**Staphylococcus aureus egtUBC Probable ergothioneine transporter EgtUBC [A0A0H2XK79]**

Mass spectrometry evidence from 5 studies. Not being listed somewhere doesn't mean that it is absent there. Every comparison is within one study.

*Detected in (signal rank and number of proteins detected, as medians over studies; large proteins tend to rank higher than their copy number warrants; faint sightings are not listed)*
• cultured cells — #780 of 1700 (4 studies, 670 to 880)

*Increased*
• cefazolin (16 µg/mL) vs untreated [Staphylococcus aureus USA300 JE2 cultures in BHI broth]: 2-fold (n=3)
• growth in milk vs growth on BHI [Staphylococcus aureus JE2 (MRSA) cultures grown on agar]: 8.3-fold (n=5)
• growth in milk vs growth on bovine serum [Staphylococcus aureus JE2 (MRSA) cultures grown on agar]: 12-fold (n=5)